Title: Leucine-rich repeat-containing 20 (lrrc20), Danio rerio

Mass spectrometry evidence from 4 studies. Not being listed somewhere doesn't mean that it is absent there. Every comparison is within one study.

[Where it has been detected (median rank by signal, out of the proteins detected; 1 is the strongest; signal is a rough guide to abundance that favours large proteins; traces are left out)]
- eye: no. 1800 of 2700 (1 study)
- larval trunk: no. 2900 of 6800 (1 study)
- embryo: no. 4200 of 7700 (1 study)

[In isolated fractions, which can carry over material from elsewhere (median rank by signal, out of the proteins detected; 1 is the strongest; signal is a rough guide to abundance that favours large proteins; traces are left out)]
- lens, cortex: no. 64 of 1600 (1 study)
- lens, nucleus: no. 88 of 1500 (1 study)

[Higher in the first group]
- whole eyes of adult zebrafish; bbs1 knockout vs wild type: 4.6-fold (n=4)